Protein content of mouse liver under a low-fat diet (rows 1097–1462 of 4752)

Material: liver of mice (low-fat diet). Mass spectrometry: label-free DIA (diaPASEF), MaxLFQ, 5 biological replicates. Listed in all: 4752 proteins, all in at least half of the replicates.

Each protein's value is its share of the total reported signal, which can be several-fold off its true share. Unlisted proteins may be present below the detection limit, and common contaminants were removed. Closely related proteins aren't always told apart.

| rank | gene name | protein name | share (%) |
| --- | --- | --- | --- |
| 1097 | Lima1 | LIM domain and actin-binding protein 1 | 0.014 |
| 1098 | Shpk | Sedoheptulokinase | 0.014 |
| 1099 | Pdhx | Pyruvate dehydrogenase protein X component, mitochondrial | 0.014 |
| 1100 | Rpl28 | Large ribosomal subunit protein eL28 | 0.014 |
| 1101 | Cbr4 | 3-oxoacyl-[acyl-carrier-protein] reductase | 0.014 |
| 1102 | Psmd5 | 26S proteasome non-ATPase regulatory subunit 5 | 0.014 |
| 1103 | Ddx3y | ATP-dependent RNA helicase DDX3Y | 0.014 |
| 1104 | Mcee | Methylmalonyl-CoA epimerase, mitochondrial | 0.014 |
| 1105 | Mybbp1a | Myb-binding protein 1A | 0.014 |
| 1106 | Q9CYS6 | Uncharacterized protein C2orf72 homolog | 0.014 |
| 1107 | Tagln2 | Transgelin-2 | 0.014 |
| 1108 | Nipsnap3b | Protein NipSnap homolog 3B | 0.014 |
| 1109 | Memo1 | Protein MEMO1 | 0.014 |
| 1110 | Cd47 | Leukocyte surface antigen CD47 | 0.014 |
| 1111 | Hnrnpm | Heterogeneous nuclear ribonucleoprotein M | 0.014 |
| 1112 | Fbl | rRNA 2'-O-methyltransferase fibrillarin | 0.014 |
| 1113 | Ppp2r1a | Serine/threonine-protein phosphatase 2A 65 kDa regulatory subunit A alpha isoform | 0.014 |
| 1114 | Dpy30 | Protein dpy-30 homolog | 0.014 |
| 1115 | Usp9x | Ubiquitin carboxyl-terminal hydrolase 9X | 0.014 |
| 1116 | Dnajc11 | DnaJ homolog subfamily C member 11 | 0.014 |
| 1117 | Mrps28 | Small ribosomal subunit protein bS1m | 0.014 |
| 1118 | Apip | Methylthioribulose-1-phosphate dehydratase | 0.014 |
| 1119 | Apoa5 | Apolipoprotein A-V | 0.014 |
| 1120 | Sec11a | Signal peptidase complex catalytic subunit SEC11A | 0.014 |
| 1121 | Nedd8 | Ubiquitin-like protein NEDD8 | 0.014 |
| 1122 | Sf1 | Splicing factor 1 | 0.014 |
| 1123 | Ldlr | Low-density lipoprotein receptor | 0.014 |
| 1124 | Ptpa | Serine/threonine-protein phosphatase 2A activator | 0.014 |
| 1125 | Egfr | Epidermal growth factor receptor | 0.014 |
| 1126 | Fabp4 | Fatty acid-binding protein, adipocyte | 0.014 |
| 1127 | Sgpl1 | Sphingosine-1-phosphate lyase 1 | 0.014 |
| 1128 | Nsdhl | Sterol-4-alpha-carboxylate 3-dehydrogenase, decarboxylating | 0.014 |
| 1129 | Rab7a | Ras-related protein Rab-7a | 0.014 |
| 1130 | Gimap4 | GTPase IMAP family member 4 | 0.014 |
| 1131 | Nono | Non-POU domain-containing octamer-binding protein | 0.014 |
| 1132 | Fahd1 | Oxaloacetate tautomerase FAHD1, mitochondrial | 0.014 |
| 1133 | Dync1h1 | Cytoplasmic dynein 1 heavy chain 1 | 0.014 |
| 1134 | Apoc3 | Apolipoprotein C-III | 0.014 |
| 1135 | Vbp1 | Prefoldin subunit 3 | 0.014 |
| 1136 | Fam136a | Protein FAM136A | 0.014 |
| 1137 | Osbpl1a | Oxysterol-binding protein-related protein 1 | 0.014 |
| 1138 | Ndufa5 | NADH dehydrogenase [ubiquinone] 1 alpha subcomplex subunit 5 | 0.014 |
| 1139 | Gpx4 | Phospholipid hydroperoxide glutathione peroxidase GPX4 | 0.014 |
| 1140 | Blmh | Bleomycin hydrolase | 0.013 |
| 1141 | Dglucy | D-glutamate cyclase, mitochondrial | 0.013 |
| 1142 | Scrn3 | Secernin-3 | 0.013 |
| 1143 | Sfpq | Splicing factor, proline- and glutamine-rich | 0.013 |
| 1144 | Gnpat | Dihydroxyacetone phosphate acyltransferase | 0.013 |
| 1145 | Cpne3 | Copine-3 | 0.013 |
| 1146 | Skic8 | Superkiller complex protein 8 | 0.013 |
| 1147 | Idh3b |  | 0.013 |
| 1148 | Eppk1 | Epiplakin | 0.013 |
| 1149 | Itih1 | Inter-alpha-trypsin inhibitor heavy chain H1 | 0.013 |
| 1150 | Eif3c | Eukaryotic translation initiation factor 3 subunit C | 0.013 |
| 1151 | Ctnna1 | Catenin alpha-1 | 0.013 |
| 1152 | Nsfl1c | NSFL1 cofactor p47 | 0.013 |
| 1153 | Lonp2 | Lon protease homolog 2, peroxisomal | 0.013 |
| 1154 | Xpo1 | Exportin-1 | 0.013 |
| 1155 | Ddx17 | Probable ATP-dependent RNA helicase DDX17 | 0.013 |
| 1156 | L2hgdh | L-2-hydroxyglutarate dehydrogenase, mitochondrial | 0.013 |
| 1157 | Ufl1 | E3 UFM1-protein ligase 1 | 0.013 |
| 1158 | Ssbp1 |  | 0.013 |
| 1159 | Apeh | Acylamino-acid-releasing enzyme | 0.013 |
| 1160 | Ptcd3 | Small ribosomal subunit protein mS39 | 0.013 |
| 1161 | Rab18 | Ras-related protein Rab-18 | 0.013 |
| 1162 | Cald1 | Caldesmon 1 | 0.013 |
| 1163 | Apex1 | DNA repair nuclease/redox regulator APEX1 | 0.013 |
| 1164 | Apool | MICOS complex subunit Mic27 | 0.013 |
| 1165 | Tsn | Translin | 0.013 |
| 1166 | Poldip2 | Polymerase delta-interacting protein 2 | 0.013 |
| 1167 | Hnrnpc | Heterogeneous nuclear ribonucleoproteins C1/C2 | 0.013 |
| 1168 | Srpra | Signal recognition particle receptor subunit alpha | 0.013 |
| 1169 | Tomm20 | Mitochondrial import receptor subunit TOM20 homolog | 0.013 |
| 1170 | Eif5b | Eukaryotic translation initiation factor 5B | 0.013 |
| 1171 | Hnrnpl | Heterogeneous nuclear ribonucleoprotein L | 0.013 |
| 1172 | Eprs1 | Bifunctional glutamate/proline--tRNA ligase | 0.013 |
| 1173 | Uggt1 | UDP-glucose:glycoprotein glucosyltransferase 1 | 0.013 |
| 1174 | Hnrnpa1 | Heterogeneous nuclear ribonucleoprotein A1 | 0.013 |
| 1175 | Acad10 | Acyl-CoA dehydrogenase family member 10 | 0.013 |
| 1176 | Rpl38 | Large ribosomal subunit protein eL38 | 0.013 |
| 1177 | Ighm | Immunoglobulin heavy constant mu | 0.013 |
| 1178 | Banf1 | Barrier-to-autointegration factor | 0.013 |
| 1179 | Crk | Adapter molecule crk | 0.013 |
| 1180 | Septin9 | Septin-9 | 0.013 |
| 1181 | Cfl2 | Cofilin-2 | 0.013 |
| 1182 | Eif2s3x | Eukaryotic translation initiation factor 2 subunit 3, X-linked | 0.013 |
| 1183 | Cul5 | Cullin-5 | 0.013 |
| 1184 | Acad9 | Complex I assembly factor ACAD9, mitochondrial | 0.013 |
| 1185 | Selenot | Thioredoxin reductase-like selenoprotein T | 0.013 |
| 1186 | Sptbn2 |  | 0.013 |
| 1187 | Ssb | Lupus La protein homolog | 0.013 |
| 1188 | Ndel1 | Nuclear distribution protein nudE-like 1 | 0.013 |
| 1189 | Set | Protein SET | 0.013 |
| 1190 | Jup | Junction plakoglobin | 0.013 |
| 1191 | Sephs1 | Selenide, water dikinase 1 | 0.013 |
| 1192 | Ndufc2 | NADH dehydrogenase [ubiquinone] 1 subunit C2 | 0.013 |
| 1193 | Fkbp1a | Peptidyl-prolyl cis-trans isomerase FKBP1A | 0.013 |
| 1194 | Glrx3 | Glutaredoxin-3 | 0.013 |
| 1195 | Gmps | GMP synthase [glutamine-hydrolyzing] | 0.013 |
| 1196 | Oxsm | 3-oxoacyl-[acyl-carrier-protein] synthase, mitochondrial | 0.013 |
| 1197 | Nploc4 | Nuclear protein localization protein 4 homolog | 0.013 |
| 1198 | Timm8a1 | Mitochondrial import inner membrane translocase subunit Tim8 A | 0.012 |
| 1199 | Eif4b | Eukaryotic translation initiation factor 4B | 0.012 |
| 1200 | Coq7 | NADPH-dependent 3-demethoxyubiquinone 3-hydroxylase, mitochondrial | 0.012 |
| 1201 | Khsrp | Far upstream element-binding protein 2 | 0.012 |
| 1202 | Ak4 | Adenylate kinase 4, mitochondrial | 0.012 |
| 1203 | Hm13 | Signal peptide peptidase | 0.012 |
| 1204 | Hspa1l | Heat shock 70 kDa protein 1-like | 0.012 |
| 1205 | Sfxn5 | Sideroflexin-5 | 0.012 |
| 1206 | Mtx1 | Metaxin-1 | 0.012 |
| 1207 | Hacd3 | Very-long-chain (3R)-3-hydroxyacyl-CoA dehydratase 3 | 0.012 |
| 1208 | Cmas | N-acylneuraminate cytidylyltransferase | 0.012 |
| 1209 | Prkar1a | cAMP-dependent protein kinase type I-alpha regulatory subunit | 0.012 |
| 1210 | Prpf8 | Pre-mRNA-processing-splicing factor 8 | 0.012 |
| 1211 | C4b | Complement C4-B | 0.012 |
| 1212 | Ahctf1 | Protein ELYS | 0.012 |
| 1213 | Btf3 | Transcription factor BTF3 | 0.012 |
| 1214 | Dars1 | Aspartate--tRNA ligase, cytoplasmic | 0.012 |
| 1215 | Vat1 | Synaptic vesicle membrane protein VAT-1 homolog | 0.012 |
| 1216 | Bcap31 | B-cell receptor-associated protein 31 | 0.012 |
| 1217 | Sars1 | Serine--tRNA ligase, cytoplasmic | 0.012 |
| 1218 | Rab21 | Ras-related protein Rab-21 | 0.012 |
| 1219 | Mrpl46 | Large ribosomal subunit protein mL46 | 0.012 |
| 1220 | Cdc37 | Hsp90 co-chaperone Cdc37 | 0.012 |
| 1221 | Tpp1 | Tripeptidyl-peptidase 1 | 0.012 |
| 1222 | Ddb1 | DNA damage-binding protein 1 | 0.012 |
| 1223 | Arcn1 | Coatomer subunit delta | 0.012 |
| 1224 | Bkgd | Ester hydrolase C11orf54 homolog | 0.012 |
| 1225 | Cacybp | Calcyclin-binding protein | 0.012 |
| 1226 | H1-1 | Histone H1.1 | 0.012 |
| 1227 | Mthfsl | 5-formyltetrahydrofolate cyclo-ligase | 0.012 |
| 1228 | Mapk1 | Mitogen-activated protein kinase 1 | 0.012 |
| 1229 | Hmbs | Porphobilinogen deaminase | 0.012 |
| 1230 | Fnta | Protein farnesyltransferase/geranylgeranyltransferase type-1 subunit alpha | 0.012 |
| 1231 | Cdc42bpb | Serine/threonine-protein kinase MRCK beta | 0.012 |
| 1232 | Ctnnd1 | Catenin delta 1 | 0.012 |
| 1233 | Gpt2 | Alanine aminotransferase 2 | 0.012 |
| 1234 | Ldhd | Probable D-lactate dehydrogenase, mitochondrial | 0.012 |
| 1235 | Api5 | Apoptosis inhibitor 5 | 0.012 |
| 1236 | Ptges3 | Prostaglandin E synthase 3 | 0.012 |
| 1237 | Utrn | Utrophin | 0.012 |
| 1238 | Dera | Deoxyribose-phosphate aldolase | 0.012 |
| 1239 | Akr1c20 |  | 0.012 |
| 1240 | Atl2 | Atlastin-2 | 0.012 |
| 1241 | Emc3 | ER membrane protein complex subunit 3 | 0.012 |
| 1242 | Eif3m | Eukaryotic translation initiation factor 3 subunit M | 0.012 |
| 1243 | Acot13 | Acyl-coenzyme A thioesterase 13 | 0.012 |
| 1244 | Fis1 | Mitochondrial fission 1 protein | 0.012 |
| 1245 | Gart | Trifunctional purine biosynthetic protein adenosine-3 | 0.012 |
| 1246 | Q5EBG8 | Uncharacterized protein C1orf50 homolog | 0.012 |
| 1247 | Mrrf | Ribosome-recycling factor, mitochondrial | 0.012 |
| 1248 | Col1a1 | Collagen alpha-1(I) chain | 0.012 |
| 1249 | Ckb | Creatine kinase B-type | 0.012 |
| 1250 | Tap2 | Antigen peptide transporter 2 | 0.012 |
| 1251 | Mcts1 | Malignant T-cell-amplified sequence 1 | 0.012 |
| 1252 | Kars1 | Lysine--tRNA ligase | 0.012 |
| 1253 | Caprin1 | Caprin-1 | 0.012 |
| 1254 | Ndufb3 | NADH dehydrogenase [ubiquinone] 1 beta subcomplex subunit 3 | 0.012 |
| 1255 | Hrg | Histidine-rich glycoprotein | 0.012 |
| 1256 | Nt5c3a | Cytosolic 5'-nucleotidase 3A | 0.012 |
| 1257 | Cox7c | Cytochrome c oxidase subunit 7C, mitochondrial | 0.012 |
| 1258 | Acsm3 | Acyl-coenzyme A synthetase ACSM3, mitochondrial | 0.012 |
| 1259 | Cyp3a25 | Cytochrome P450 3A25 | 0.012 |
| 1260 | Ppm1a | Protein phosphatase 1A | 0.012 |
| 1261 | G3bp2 | Ras GTPase-activating protein-binding protein 2 | 0.012 |
| 1262 | Lrp1 | Prolow-density lipoprotein receptor-related protein 1 | 0.012 |
| 1263 | Anxa7 | Annexin A7 | 0.011 |
| 1264 | Ddc | Aromatic-L-amino-acid decarboxylase | 0.011 |
| 1265 | Ap2b1 | AP-2 complex subunit beta | 0.011 |
| 1266 | Nudt21 | Cleavage and polyadenylation specificity factor subunit 5 | 0.011 |
| 1267 | Uso1 | General vesicular transport factor p115 | 0.011 |
| 1268 | Hdhd5 | Haloacid dehalogenase-like hydrolase domain-containing 5 | 0.011 |
| 1269 | Eif2b2 | Translation initiation factor eIF2B subunit beta | 0.011 |
| 1270 | St13 | Hsc70-interacting protein | 0.011 |
| 1271 | Cgn | Cingulin | 0.011 |
| 1272 | Ufm1 | Ubiquitin-fold modifier 1 | 0.011 |
| 1273 | Tmed9 | Transmembrane emp24 domain-containing protein 9 | 0.011 |
| 1274 | Mrps26 | Small ribosomal subunit protein mS26 | 0.011 |
| 1275 | Abcc6 | ATP-binding cassette sub-family C member 6 | 0.011 |
| 1276 | Cyp4f13 |  | 0.011 |
| 1277 | Eef1e1 | Eukaryotic translation elongation factor 1 epsilon-1 | 0.011 |
| 1278 | Ndufs4 | NADH dehydrogenase [ubiquinone] iron-sulfur protein 4, mitochondrial | 0.011 |
| 1279 | Glrx | Glutaredoxin-1 | 0.011 |
| 1280 | Ubr4 | E3 ubiquitin-protein ligase UBR4 | 0.011 |
| 1281 | Fads2 | Acyl-CoA 6-desaturase | 0.011 |
| 1282 | Oxsr1 | Serine/threonine-protein kinase OSR1 | 0.011 |
| 1283 | Abhd11 | sn-1-specific diacylglycerol lipase ABHD11 | 0.011 |
| 1284 | Tpr | Nucleoprotein TPR | 0.011 |
| 1285 | Rars2 | Probable arginine--tRNA ligase, mitochondrial | 0.011 |
| 1286 | Lasp1 | LIM and SH3 domain protein 1 | 0.011 |
| 1287 | Atox1 | Copper transport protein ATOX1 | 0.011 |
| 1288 | Letm1 | Mitochondrial proton/calcium exchanger protein | 0.011 |
| 1289 | Gfus | GDP-L-fucose synthase | 0.011 |
| 1290 | Mrps21 | Small ribosomal subunit protein bS21m | 0.011 |
| 1291 | Parva | Alpha-parvin | 0.011 |
| 1292 | Enpep | Glutamyl aminopeptidase | 0.011 |
| 1293 | Psmd6 | 26S proteasome non-ATPase regulatory subunit 6 | 0.011 |
| 1294 | Flna | Filamin-A | 0.011 |
| 1295 | Rdh16f1 | RDH16 family member 1 | 0.011 |
| 1296 | Prep | Prolyl endopeptidase | 0.011 |
| 1297 | Dag1 | Dystroglycan 1 | 0.011 |
| 1298 | Ppm1b |  | 0.011 |
| 1299 | Hnmt | Histamine N-methyltransferase | 0.011 |
| 1300 | Atp6v1b2 | V-type proton ATPase subunit B, brain isoform | 0.011 |
| 1301 | Ethe1 | Persulfide dioxygenase ETHE1, mitochondrial | 0.011 |
| 1302 | H2-K1 |  | 0.011 |
| 1303 | Blvra | Biliverdin reductase A | 0.011 |
| 1304 | Eps8l2 | Epidermal growth factor receptor kinase substrate 8-like protein 2 | 0.011 |
| 1305 | Eif2a | Eukaryotic translation initiation factor 2A | 0.011 |
| 1306 | Gaa | Lysosomal alpha-glucosidase | 0.011 |
| 1307 | Bri3bp | BRI3-binding protein | 0.011 |
| 1308 | Gnai3 | Guanine nucleotide-binding protein G(i) subunit alpha-3 | 0.011 |
| 1309 | Kpna6 | Importin subunit alpha-7 | 0.011 |
| 1310 | Aacs | Acetoacetyl-CoA synthetase | 0.011 |
| 1311 | Eif6 | Eukaryotic translation initiation factor 6 | 0.011 |
| 1312 | Dpp9 | Dipeptidyl peptidase 9 | 0.011 |
| 1313 | Eif2b1 | Translation initiation factor eIF2B subunit alpha | 0.011 |
| 1314 | Atp11c | Phospholipid-transporting ATPase | 0.011 |
| 1315 | Tinagl1 | Tubulointerstitial nephritis antigen-like | 0.011 |
| 1316 | Ugt2b35 |  | 0.011 |
| 1317 | G6pdx | Glucose-6-phosphate 1-dehydrogenase X | 0.011 |
| 1318 | Endog | Endonuclease G, mitochondrial | 0.011 |
| 1319 | Gjb2 | Gap junction beta-2 protein | 0.011 |
| 1320 | Ptges2 | Prostaglandin E synthase 2 | 0.011 |
| 1321 | Cavin2 | Caveolae-associated protein 2 | 0.011 |
| 1322 | Emc1 | ER membrane protein complex subunit 1 | 0.011 |
| 1323 | Slc16a1 | Monocarboxylate transporter 1 | 0.011 |
| 1324 | Ptrh2 | Peptidyl-tRNA hydrolase 2, mitochondrial | 0.01 |
| 1325 | Gjb1 | Gap junction beta-1 protein | 0.01 |
| 1326 | Hprt1 | Hypoxanthine-guanine phosphoribosyltransferase | 0.01 |
| 1327 | Septin2 | Septin-2 | 0.01 |
| 1328 | Pex5 | Peroxisomal targeting signal 1 receptor | 0.01 |
| 1329 | Dpp3 | Dipeptidyl peptidase 3 | 0.01 |
| 1330 | Upb1 | Beta-ureidopropionase | 0.01 |
| 1331 | Slc4a1 | Band 3 anion transport protein | 0.01 |
| 1332 | Timm50 | Mitochondrial import inner membrane translocase subunit TIM50 | 0.01 |
| 1333 | Nedd4 | E3 ubiquitin-protein ligase NEDD4 | 0.01 |
| 1334 | Prpsap1 | Phosphoribosyl pyrophosphate synthase-associated protein 1 | 0.01 |
| 1335 | Retsat | All-trans-retinol 13,14-reductase | 0.01 |
| 1336 | Adrm1 | Proteasomal ubiquitin receptor ADRM1 | 0.01 |
| 1337 | Arpc2 | Actin-related protein 2/3 complex subunit 2 | 0.01 |
| 1338 | Derl1 | Derlin-1 | 0.01 |
| 1339 | Cops7a | COP9 signalosome complex subunit 7a | 0.01 |
| 1340 | Psmd7 | 26S proteasome non-ATPase regulatory subunit 7 | 0.01 |
| 1341 | Gdi1 | Rab GDP dissociation inhibitor alpha | 0.01 |
| 1342 | Stbd1 | Starch-binding domain-containing protein 1 | 0.01 |
| 1343 | Aqp1 | Aquaporin-1 | 0.01 |
| 1344 | Yars1 | Tyrosine--tRNA ligase | 0.01 |
| 1345 | Tm9sf4 | Transmembrane 9 superfamily member 4 | 0.01 |
| 1346 | Oxnad1 | Oxidoreductase NAD-binding domain-containing protein 1 | 0.01 |
| 1347 | Gstm4 | Glutathione S-transferase Mu 4 | 0.01 |
| 1348 | Srprb | Signal recognition particle receptor subunit beta | 0.01 |
| 1349 | Mpv17 | Mitochondrial inner membrane protein Mpv17 | 0.01 |
| 1350 | Parl | Presenilin-associated rhomboid-like protein, mitochondrial | 0.01 |
| 1351 | Coro1b | Coronin-1B | 0.01 |
| 1352 | Nucb1 | Nucleobindin-1 | 0.01 |
| 1353 | Ceacam1 | CEA cell adhesion molecule 1 | 0.01 |
| 1354 | Adss2 | Adenylosuccinate synthetase isozyme 2 | 0.01 |
| 1355 | Slc2a2 | Solute carrier family 2, facilitated glucose transporter member 2 | 0.01 |
| 1356 | Galnt2 | Polypeptide N-acetylgalactosaminyltransferase 2 | 0.01 |
| 1357 | Mpc1 | Mitochondrial pyruvate carrier 1 | 0.01 |
| 1358 | Srp68 | Signal recognition particle subunit SRP68 | 0.01 |
| 1359 | Acp5 | Tartrate-resistant acid phosphatase type 5 | 0.01 |
| 1360 | Fkbp4 | Peptidyl-prolyl cis-trans isomerase FKBP4 | 0.01 |
| 1361 | Mmaa | Methylmalonic aciduria type A homolog, mitochondrial | 0.01 |
| 1362 | Serping1 | Plasma protease C1 inhibitor | 0.0099 |
| 1363 | Nomo1 | BOS complex subunit NOMO1 | 0.0099 |
| 1364 | Tmod3 | Tropomodulin-3 | 0.0099 |
| 1365 | Stx5 | Syntaxin-5 | 0.0099 |
| 1366 | Srp14 | Signal recognition particle 14 kDa protein | 0.0099 |
| 1367 | Gsr | Glutathione reductase, mitochondrial | 0.0099 |
| 1368 | Pura | Transcriptional activator protein Pur-alpha | 0.0099 |
| 1369 | Cyp4a14 | Cytochrome P450 4A14 | 0.0098 |
| 1370 | Nit1 | Deaminated glutathione amidase | 0.0098 |
| 1371 | Ipo5 | Importin-5 | 0.0098 |
| 1372 | Apoc2 | Apolipoprotein C-II | 0.0098 |
| 1373 | Lamp2 | Lysosome-associated membrane glycoprotein 2 | 0.0098 |
| 1374 | Ndufb1 | NADH dehydrogenase [ubiquinone] 1 beta subcomplex subunit 1 | 0.0098 |
| 1375 | Cryl1 | Lambda-crystallin homolog | 0.0097 |
| 1376 | Clta | Clathrin light chain | 0.0097 |
| 1377 | Timm44 | Mitochondrial import inner membrane translocase subunit TIM44 | 0.0097 |
| 1378 | Calu | Calumenin | 0.0097 |
| 1379 | Lmnb2 | Lamin-B2 | 0.0097 |
| 1380 | Lamp1 | Lysosome-associated membrane glycoprotein 1 | 0.0096 |
| 1381 | Scarb2 | Lysosome membrane protein 2 | 0.0096 |
| 1382 | Myl9 | Myosin regulatory light polypeptide 9 | 0.0096 |
| 1383 | Yme1l1 | ATP-dependent zinc metalloprotease YME1L1 | 0.0096 |
| 1384 | Clic4 | Chloride intracellular channel protein 4 | 0.0096 |
| 1385 | H2-Q10 | H-2 class I histocompatibility antigen, Q10 alpha chain | 0.0096 |
| 1386 | Ndufb5 | NADH dehydrogenase [ubiquinone] 1 beta subcomplex subunit 5, mitochondrial | 0.0096 |
| 1387 | Ddi2 | Protein DDI1 homolog 2 | 0.0096 |
| 1388 | Snrpg | Small nuclear ribonucleoprotein G | 0.0096 |
| 1389 | Drg1 | Developmentally-regulated GTP-binding protein 1 | 0.0096 |
| 1390 | Deptor | DEP domain-containing mTOR-interacting protein | 0.0096 |
| 1391 | Tmem126a | Transmembrane protein 126A | 0.0096 |
| 1392 | Lpgat1 | Acyl-CoA:lysophosphatidylglycerol acyltransferase 1 | 0.0096 |
| 1393 | Eif3l | Eukaryotic translation initiation factor 3 subunit L | 0.0096 |
| 1394 | Cox15 | Heme A synthase COX15 | 0.0096 |
| 1395 | Nif3l1 | NIF3-like protein 1 | 0.0095 |
| 1396 | Rdh11 | Retinol dehydrogenase 11 | 0.0095 |
| 1397 | Snx2 | Sorting nexin-2 | 0.0095 |
| 1398 | C8a | Complement component C8 alpha chain | 0.0094 |
| 1399 | Pi4ka | Phosphatidylinositol 4-kinase alpha | 0.0094 |
| 1400 | Lypla2 | Acyl-protein thioesterase 2 | 0.0094 |
| 1401 | Mecr | Enoyl-[acyl-carrier-protein] reductase, mitochondrial | 0.0094 |
| 1402 | Atg7 | Ubiquitin-like modifier-activating enzyme ATG7 | 0.0094 |
| 1403 | Inf2 | Inverted formin-2 | 0.0094 |
| 1404 | Rpl29 | Large ribosomal subunit protein eL29 | 0.0094 |
| 1405 | Acacb | Acetyl-CoA carboxylase 2 | 0.0094 |
| 1406 | Crat | Carnitine O-acetyltransferase | 0.0094 |
| 1407 | Abca6 | ATP-binding cassette sub-family A member 6 | 0.0094 |
| 1408 | Alyref | THO complex subunit 4 | 0.0094 |
| 1409 | Srsf1 | Serine/arginine-rich splicing factor 1 | 0.0094 |
| 1410 | Cbx3 | Chromobox protein homolog 3 | 0.0093 |
| 1411 | Rpl22l1 | Ribosomal protein eL22-like 1 | 0.0093 |
| 1412 | Xpnpep1 |  | 0.0093 |
| 1413 | Sri | Sorcin | 0.0093 |
| 1414 | Sts | Steryl-sulfatase | 0.0092 |
| 1415 | Esyt1 | Extended synaptotagmin-1 | 0.0092 |
| 1416 | Rab4a | Ras-related protein Rab-4A | 0.0092 |
| 1417 | Col14a1 |  | 0.0092 |
| 1418 | Pafah2 | Platelet-activating factor acetylhydrolase 2, cytoplasmic | 0.0092 |
| 1419 | Vps4b | Vacuolar protein sorting-associated protein 4B | 0.0091 |
| 1420 | Prrc1 | Protein PRRC1 | 0.0091 |
| 1421 | Rab6a | Ras-related protein Rab-6A | 0.0091 |
| 1422 | Nop58 | Nucleolar protein 58 | 0.0091 |
| 1423 | Farsb | Phenylalanine--tRNA ligase beta subunit | 0.0091 |
| 1424 | Phyhd1 | Phytanoyl-CoA dioxygenase domain-containing protein 1 | 0.0091 |
| 1425 | Rsu1 | Ras suppressor protein 1 | 0.0091 |
| 1426 | Hdgf | Heparin binding growth factor | 0.0091 |
| 1427 | Snrnp200 | U5 small nuclear ribonucleoprotein 200 kDa helicase | 0.009 |
| 1428 | Ca5a | Carbonic anhydrase 5A, mitochondrial | 0.009 |
| 1429 | Nadk2 | NAD kinase 2, mitochondrial | 0.009 |
| 1430 | Dync1li1 | Cytoplasmic dynein 1 light intermediate chain 1 | 0.009 |
| 1431 | Ctnnb1 | Catenin beta-1 | 0.009 |
| 1432 | Gspt1 | Eukaryotic peptide chain release factor GTP-binding subunit ERF3A | 0.009 |
| 1433 | Cdh2 | Cadherin-2 | 0.009 |
| 1434 | Wdr1 | WD repeat-containing protein 1 | 0.009 |
| 1435 | Mrc1 | Macrophage mannose receptor 1 | 0.009 |
| 1436 | Gorasp2 | Golgi reassembly-stacking protein 2 | 0.0089 |
| 1437 | Cds2 | Phosphatidate cytidylyltransferase 2 | 0.0089 |
| 1438 | Mia2 | Melanoma inhibitory activity protein 2 | 0.0089 |
| 1439 | Itgb1 | Integrin beta-1 | 0.0089 |
| 1440 | Ociad1 | OCIA domain-containing protein 1 | 0.0089 |
| 1441 | Cse1l | Exportin-2 | 0.0089 |
| 1442 | Des | Desmin | 0.0089 |
| 1443 | Clic1 | Chloride intracellular channel protein 1 | 0.0089 |
| 1444 | Sult1b1 | Sulfotransferase 1B1 | 0.0089 |
| 1445 | Copz1 | Coatomer subunit zeta-1 | 0.0089 |
| 1446 | Paics | Bifunctional phosphoribosylaminoimidazole carboxylase/phosphoribosylaminoimidazole succinocarboxamide synthetase | 0.0089 |
| 1447 | Eif4h | Eukaryotic translation initiation factor 4H | 0.0088 |
| 1448 | Gm27029 | Alanyl-tRNA editing protein Aarsd1 | 0.0088 |
| 1449 | Csnk2a1 | Casein kinase II subunit alpha | 0.0088 |
| 1450 | Sdhc | Succinate dehydrogenase cytochrome b560 subunit, mitochondrial | 0.0088 |
| 1451 | Ndufv3 | NADH dehydrogenase [ubiquinone] flavoprotein 3, mitochondrial | 0.0088 |
| 1452 | Timm23 | Translocase of inner mitochondrial membrane 23 | 0.0088 |
| 1453 | Mcfd2 | Multiple coagulation factor deficiency protein 2 homolog | 0.0088 |
| 1454 | Yars2 | Tyrosine--tRNA ligase, mitochondrial | 0.0088 |
| 1455 | Mat2a | S-adenosylmethionine synthase isoform type-2 | 0.0088 |
| 1456 | Spag9 | C-Jun-amino-terminal kinase-interacting protein 4 | 0.0088 |
| 1457 | Tapbp | Tapasin | 0.0088 |
| 1458 | Cdv3 | Protein CDV3 | 0.0087 |
| 1459 | Pfkfb1 | 6-phosphofructo-2-kinase/fructose-2,6-bisphosphatase 1 | 0.0087 |
| 1460 | Spta1 | Spectrin alpha chain, erythrocytic 1 | 0.0087 |
| 1461 | Psmd4 | 26S proteasome non-ATPase regulatory subunit 4 | 0.0087 |
| 1462 | Uqcr11 | Cytochrome b-c1 complex subunit 10 | 0.0087 |